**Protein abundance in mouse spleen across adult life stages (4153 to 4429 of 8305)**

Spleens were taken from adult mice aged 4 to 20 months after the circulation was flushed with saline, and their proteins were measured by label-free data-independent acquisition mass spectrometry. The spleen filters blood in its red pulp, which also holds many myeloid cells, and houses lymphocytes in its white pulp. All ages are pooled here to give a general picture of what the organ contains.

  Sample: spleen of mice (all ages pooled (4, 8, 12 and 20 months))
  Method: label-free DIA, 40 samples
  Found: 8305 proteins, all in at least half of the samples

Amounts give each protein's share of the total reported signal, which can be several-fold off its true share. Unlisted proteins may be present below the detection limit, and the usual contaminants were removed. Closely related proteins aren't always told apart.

  Wdr7: 15 ppm
  Mrpl49: 15 ppm
  Fetub: 15 ppm
  Rbm6: 15 ppm
  RO60: 15 ppm
  Spire1: 15 ppm, found in 36 of 40
  Hdac10: 15 ppm
  Nbeal2: 15 ppm
  Tbce: 15 ppm
  Heatr5b: 15 ppm
  Nudcd3: 15 ppm
  Nfkbia: 15 ppm
  Plscr4: 15 ppm
  Dnttip1: 15 ppm
  Hspa13: 15 ppm
  Yipf3: 15 ppm
  Acox1: 15 ppm
  Plin1: 15 ppm
  Ppp1r8: 15 ppm
  Afmid: 15 ppm
  F10: 15 ppm
  Prim2: 15 ppm
  Dhx8: 15 ppm
  Hnmt: 15 ppm
  Uap1: 15 ppm
  Adcy7: 15 ppm
  Tkfc: 15 ppm
  Ighv5-9-1: 15 ppm
  Atp5o: 15 ppm, found in 38 of 40
  Hscb: 15 ppm
  Ppp1r12b: 15 ppm
  Aspn: 15 ppm
  Parp2: 15 ppm
  Fndc3a: 15 ppm
  Tssc4: 15 ppm
  Vps41: 15 ppm
  Ugt2b1: 15 ppm, found in 37 of 40
  Spast: 15 ppm
  Mtmr12: 15 ppm
  Cdc42ep4: 15 ppm
  Nqo1: 15 ppm
  Dck: 15 ppm
  Fbln1: 15 ppm
  Mbd3: 15 ppm
  Commd5: 15 ppm
  Ppil2: 15 ppm
  Sccpdh: 15 ppm
  Cul4a: 15 ppm
  Cnot2: 15 ppm
  Trim33: 15 ppm
  Sepsecs: 15 ppm
  Entpd2: 15 ppm
  Fli1: 15 ppm
  Abhd17b: 15 ppm
  Mtif2: 14 ppm
  Leprot: 14 ppm
  Serpind1: 14 ppm
  Kcnj10: 14 ppm
  Poglut1: 14 ppm
  Prkdc: 14 ppm
  Pias4: 14 ppm
  Dgka: 14 ppm
  Usp25: 14 ppm
  Irf9: 14 ppm
  Xpot: 14 ppm
  Traf3ip3: 14 ppm
  Pitpnc1: 14 ppm
  Ankhd1: 14 ppm
  Gcat: 14 ppm
  Ccdc88b: 14 ppm
  Anapc1: 14 ppm
  Ergic3: 14 ppm
  Vti1a: 14 ppm
  Exoc3: 14 ppm
  Shoc2: 14 ppm
  Upf2: 14 ppm
  Zfpl1: 14 ppm
  Fcgr1: 14 ppm
  Ndufaf2: 14 ppm
  Rnf123: 14 ppm
  Gpkow: 14 ppm
  Gspt2: 14 ppm
  Fv4: 14 ppm
  Eri3: 14 ppm
  Dhx16: 14 ppm
  Rpf1: 14 ppm
  Edc3: 14 ppm
  Ceacam1: 14 ppm
  Zmiz1: 14 ppm
  Trappc5: 14 ppm
  Ldhd: 14 ppm
  Cog1: 14 ppm
  Rpp40: 14 ppm
  Gtf2f2: 14 ppm
  Pla2g7: 14 ppm
  Bcas3: 14 ppm
  Mthfsl: 14 ppm
  Ciao2b: 14 ppm
  Snx30: 14 ppm
  Golgb1: 14 ppm
  Surf6: 14 ppm
  Pex19: 14 ppm
  Coro2a: 14 ppm
  Pomp: 14 ppm
  Dnajb2: 14 ppm
  Klf13: 14 ppm
  Acsf3: 14 ppm
  Coq9: 14 ppm
  Naalad2: 14 ppm
  Mvb12a: 14 ppm
  Numb: 14 ppm
  Hikeshi: 14 ppm
  Cd72: 14 ppm
  Hgh1: 14 ppm
  Lztfl1: 14 ppm
  Sap30bp: 14 ppm
  Rpf2: 14 ppm
  Polb: 14 ppm
  Eif2b1: 14 ppm
  Ikbkg: 14 ppm
  Cldn13: 14 ppm
  Gca: 14 ppm
  Ig kappa chain V-III region PC 2880/PC 1229 (P01654): 14 ppm, found in 38 of 40
  Cdk13: 14 ppm
  Mrpl39: 14 ppm
  Sidt2: 14 ppm
  Alcam: 14 ppm
  Rab19: 14 ppm
  Sars2: 14 ppm
  Naa35: 14 ppm
  Mre11: 14 ppm
  Ints10: 14 ppm
  Ntpcr: 14 ppm
  Mrpl38: 14 ppm
  Cetn3: 14 ppm
  Dcaf13: 14 ppm
  Pcyt2: 14 ppm
  Ovca2: 14 ppm
  Utp23: 14 ppm
  Fblim1: 14 ppm
  Mrps7: 14 ppm
  Rbm15: 14 ppm
  Tpk1: 14 ppm
  Larp4b: 14 ppm
  Uhrf2: 14 ppm
  Tnpo2: 14 ppm
  Arid4b: 14 ppm
  Naip2: 14 ppm
  Ehhadh: 14 ppm
  Pelo: 14 ppm
  Crebbp: 14 ppm
  Commd7: 14 ppm
  Ces1d: 14 ppm
  Cdk4: 14 ppm
  Cxcr5: 14 ppm
  Fabp1: 14 ppm, found in 39 of 40
  Daglb: 14 ppm
  Ighv1-9: 14 ppm
  C8g: 14 ppm
  H2-T23: 14 ppm
  Luc7l: 14 ppm
  Khdrbs3: 14 ppm
  Pam16: 14 ppm
  Sort1: 14 ppm
  Etv6: 14 ppm
  Coq8a: 14 ppm
  Vrk2: 14 ppm
  Septin10: 14 ppm
  Ubxn6: 14 ppm
  Mrps10: 14 ppm
  Ppp1r2: 14 ppm
  Utp20: 14 ppm
  Fmr1: 14 ppm
  Prkra: 14 ppm
  Hdgfl3: 14 ppm
  Pdcd11: 14 ppm
  Abhd10: 14 ppm
  Clec3b: 14 ppm
  Nacc1: 14 ppm
  Ntan1: 14 ppm
  Tbl1x: 14 ppm
  Atp1b1: 14 ppm
  Oplah: 14 ppm
  Trip13: 14 ppm
  Dffb: 14 ppm
  Pom121: 14 ppm
  Slamf1: 14 ppm
  Rasip1: 14 ppm
  Coa7: 14 ppm
  Xpo6: 14 ppm
  Wdr75: 14 ppm
  Stab1: 14 ppm
  Gucy1a2: 14 ppm
  Filip1l: 14 ppm
  Tmem254: 14 ppm
  Tppp: 14 ppm
  Wdr48: 14 ppm
  Ep400: 14 ppm
  Dxo: 14 ppm
  Qsox1: 14 ppm
  Zfyve27: 13 ppm
  Rsbn1: 13 ppm
  Nfyb: 13 ppm, found in 31 of 40
  Emc3: 13 ppm
  Ighe: 13 ppm, found in 37 of 40
  Cpa1: 13 ppm, found in 23 of 40
  Eif4e3: 13 ppm
  Ddx55: 13 ppm
  Mfsd2b: 13 ppm
  Pltp: 13 ppm
  Vps52: 13 ppm
  Slc30a7: 13 ppm
  Crat: 13 ppm
  Sumf2: 13 ppm
  Mcam: 13 ppm
  Mff: 13 ppm
  Ylpm1: 13 ppm
  Lrch3: 13 ppm
  Chkb: 13 ppm
  Igkv6-20: 13 ppm
  Alkbh5: 13 ppm
  Pigt: 13 ppm
  Acaca: 13 ppm
  Qtrt2: 13 ppm
  Eef1akmt1: 13 ppm
  Dnajc24: 13 ppm
  Ppp2r5e: 13 ppm
  Wapl: 13 ppm
  Ubr7: 13 ppm
  Cd151: 13 ppm
  Mios: 13 ppm
  Ifrd2: 13 ppm
  Pycr1: 13 ppm
  Mrps2: 13 ppm
  Pogz: 13 ppm
  Gbp5: 13 ppm
  Ube4b: 13 ppm
  Las1l: 13 ppm
  Sgce: 13 ppm
  Nfkbie: 13 ppm
  Dhx30: 13 ppm
  Nherf2: 13 ppm
  Phc3: 13 ppm
  Slain2: 13 ppm
  Krr1: 13 ppm
  Pik3cg: 13 ppm
  Cd300a: 13 ppm
  Pde3a: 13 ppm
  Fuom: 13 ppm
  Cln5: 13 ppm
  Dbn1: 13 ppm
  Eif2ak1: 13 ppm
  Ctsf: 13 ppm
  Rpp25l: 13 ppm
  Ighv1-52: 13 ppm
  IntS13: 13 ppm
  Igsf6: 13 ppm
  Ddx41: 13 ppm
  Lclat1: 13 ppm
  Rab13: 13 ppm
  Trim14: 13 ppm
  Dip2b: 13 ppm
  Gopc: 13 ppm
  Mrpl23: 13 ppm
  Smn1: 13 ppm
  Tmed3: 13 ppm
  Ythdf2: 13 ppm
  Satb1: 13 ppm
  Tut7: 13 ppm
  Rimoc1: 13 ppm
  Dcun1d5: 13 ppm
  Gfm2: 13 ppm
  Ighv8-12: 13 ppm
  Atrx: 13 ppm
  Runx3: 13 ppm
  Wdr46: 13 ppm
  Irf2bp2: 13 ppm